**MPK11 Mitogen-activated protein kinase 11, Arabidopsis thaliana**

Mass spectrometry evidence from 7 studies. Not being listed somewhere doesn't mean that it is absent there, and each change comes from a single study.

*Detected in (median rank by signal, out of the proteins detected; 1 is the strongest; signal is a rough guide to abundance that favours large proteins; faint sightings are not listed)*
shoot — #1900 of 5300 (2 studies, 1100 to 2800)
root — #2600 of 6600 (3 studies, 1300 to 2600)

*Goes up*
ciaf1-1 mutant vs wild type Col-0 — leaves of mature rosette of Arabidopsis thaliana — 1.7x (n=2)
pNHP1 line vs wild type — leaves of 28-day-old Arabidopsis thaliana plants — 2.2x (n=3)
pNHP2 line vs wild type — leaves of 28-day-old Arabidopsis thaliana plants — 2.1x (n=3)

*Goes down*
48 h phosphate resupply vs continued phosphate starvation — shoots of Arabidopsis thaliana seedlings — 1.7x (n=4)

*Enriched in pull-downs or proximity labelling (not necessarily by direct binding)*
MKK1-TurboID pull-down vs TurboID alone — streptavidin-enriched biotinylated proteins from aerial parts of estradiol-induced transgenic Arabidopsis thaliana plants — quantified only in MKK1-TurboID (n=3)
M1-linked tetraubiquitin pull-down vs monoubiquitin — pull-downs from leaves of four-week-old Arabidopsis thaliana plants 24 h after inoculation with Pseudomonas syringae pv. maculicola ES4326 — quantified only in M1 chains (n=3)